**Fhl1 (Four and a half LIM domains protein 1) in Rattus norvegicus [Q9WUH4]**

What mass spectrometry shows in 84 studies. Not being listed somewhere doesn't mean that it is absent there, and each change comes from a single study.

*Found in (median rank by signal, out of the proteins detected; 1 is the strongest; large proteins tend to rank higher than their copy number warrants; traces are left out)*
- skeletal muscle	#41 of 2600 (2 studies, 25 to 57)
- muscle	#43 of 1400 (1 study)
- colon	#52 of 1800 (1 study)
- lung	#100 of 5100 (3 studies, 77 to 180)
- ependymal cells	#50 of 1100 (1 study)
- plantaris muscle	#50 of 1100 (1 study)
- gastrocnemius muscle	#65 of 400 (1 study)
- cardiomyocytes	#200 of 3500 (4 studies, 130 to 380)
- right atrium	#260 of 5700 (1 study)
- left atrium	#280 of 5600 (1 study)
- primitive heart tube	#340 of 7100 (1 study)
- right ventricle	#260 of 3200 (2 studies, 170 to 350)
- heart left ventricle	#270 of 3300 (5 studies, 200 to 540)
- left ventricle	#430 of 5400 (1 study)
- heart	#400 of 2100 (13 studies, middle half 320 to 590)
- prostate	#600 of 3900 (1 study)
- tibialis anterior muscle	#250 of 640 (1 study)
- heart primordium	#900 of 7200 (1 study)
- bone marrow mesenchymal stromal cells	#1000 of 7300 (1 study)
- cochlea	#560 of 2000 (1 study)
- cerebrospinal fluid	#400 of 990 (1 study)
- heart ventricle	#620 of 2100 (1 study)
- astrocytes	#860 of 3700 (1 study)
- spinal cord	#1100 of 5500 (4 studies, 950 to 1100)
- lateral septum	#910 of 3800 (1 study)
- biotube graft	#600 of 1600 (1 study)
- cardiomyocyte-neuron co-culture	#770 of 2500 (1 study)
- atrial cardiomyocytes	#1100 of 4400 (1 study)
- cardiac fibroblasts	#860 of 2800 (1 study)
- bronchoalveolar lavage fluid	#540 of 1100 (1 study)
- medial amygdala	#1200 of 4500 (1 study)
- frontal cortex	#1400 of 5800 (2 studies, 1200 to 1600)
- spleen	#950 of 2600 (1 study)
- neurointermediate lobe of pituitary	#1600 of 7400 (2 studies, 1400 to 1800)
- kidney	#1700 of 7300 (3 studies, 1500 to 1800)
- thymus	#1200 of 3800 (1 study)
- testis	#1400 of 4400 (2 studies, 1200 to 1700)
- hippocampus	#1500 of 4400 (9 studies, middle half 1300 to 2100)
- trigeminal ganglion	#1600 of 4800 (1 study)
- cortical neurons	#1600 of 4700 (1 study)
- brain	#1600 of 3300 (5 studies, 1100 to 2200)
- ovary	#1400 of 2400 (1 study)
- nucleus accumbens	#2200 of 5900 (2 studies)
- cerebellar white matter	#2100 of 4900 (1 study)
- R28 cells	#2000 of 4200 (1 study)
- oligodendrocyte precursor cells	#1900 of 3400 (1 study)
- medial prefrontal cortex	#2300 of 4500 (1 study)
- PC12 cells	#2200 of 3900 (1 study)
- neocortex	#2100 of 3300 (1 study)
- cerebellum molecular layer	#3100 of 5100 (1 study)
- glomerulus	#3500 of 6200 (1 study)
- kidney tubules	#4000 of 5900 (1 study)

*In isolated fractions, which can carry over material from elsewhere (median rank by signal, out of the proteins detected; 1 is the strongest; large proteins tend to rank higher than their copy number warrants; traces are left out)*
- right ventricle, mitochondria	#680 of 2500 (1 study)
- frontal cortex, synaptosomes	#1700 of 6700 (1 study)

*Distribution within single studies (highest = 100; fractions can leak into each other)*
- skeletal muscle 100, lung 12, heart 6, spleen 1, down to liver 1
- skeletal muscle 100, lung 20, testis 2, kidney 1

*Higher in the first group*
- heart tissue of rats | myocardial infarction vs sham operation, 15 days after operation | 2.3× (n=3)
- heart tissue of rats | 15 days vs day of myocardial infarction, untreated | 2.8× (n=3)
- left ventricle myocardium of adult Wistar rats | supravalvar aortic stenosis vs sham control, both sedentary | 3.4× (n=10)
- ventricular heart tissue of 3-week-old rats | Rbm20 knockout vs wild type | 2× (n=8)
- membrane-enriched fraction of rat L6 myoblast cell line differentiated into myotubes | 1 day of differentiation vs undifferentiated myoblasts | 1.5× (n=3)
- membrane-enriched fraction of rat L6 myoblast cell line differentiated into myotubes | 3 days of differentiation vs undifferentiated myoblasts | 2.9× (n=3)
- membrane-enriched fraction of rat L6 myoblast cell line differentiated into myotubes | 7-day myotubes vs undifferentiated myoblasts | 5× (n=3)
- spinal cord of adult Sprague-Dawley rats | cryoapplication spinal cord injury site vs intact (15 h) | 1.7× (n=2)

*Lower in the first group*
- angiotumoroids of primary rat breast tumor cells co-cultured with adipose-derived microvascular fragments in low-attachment culture vs spheroids of rat adipose-derived microvascular fragments grown in low-attachment culture | angiotumoroid (tumor cells plus microvascular fragments) vs microvascular fragment spheroid | 1.7× (n=4)
- colonic epithelial cells isolated from male Wistar Munich rats | bile acid diet (1% w/w, 10 days) vs control diet | 1.9× (n=5)
- neonatal rat ventricular myocytes in culture | Tbx18 transduction vs GFP transduction | 1.9× (n=5)

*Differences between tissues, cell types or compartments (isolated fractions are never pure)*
- Rattus norvegicus | cardiac fibroblasts vs cardiomyocytes | 4.9× lower (n=3)
- femoral bone tissue of rats | defect callus with scaffold vs contralateral bone, diabetic rats, 21 days | 1.5× higher (n=4)
- Rattus norvegicus | kidney vs lung | 22× lower (n=8, technical repeats)
- Rattus norvegicus | lung vs kidney | 17× higher (n=4)
- Rattus norvegicus | skeletal muscle vs liver, both fresh frozen | quantified only in muscle frozen (n=4)
- Rattus norvegicus | skeletal muscle vs heart | 22× higher (n=8, technical repeats)
- Rattus norvegicus | leg muscle vs kidney | 93× higher (n=4)
- Rattus norvegicus | testis vs liver, both fresh frozen | quantified only in testis frozen (n=4)
- Rattus norvegicus | testis vs kidney | 1.5× higher (n=4)